4-Indolecarbaldehyde

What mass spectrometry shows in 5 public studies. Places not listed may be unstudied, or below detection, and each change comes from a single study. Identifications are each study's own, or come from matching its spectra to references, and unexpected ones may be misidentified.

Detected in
- blood plasma (Homo sapiens) [1 study]
- blood serum (Mus musculus) [1 study]
- urine (Rattus norvegicus) [1 study]
- leaf (Sisymbrium officinale) [1 study]
- blood plasma (Sorex araneus) [1 study]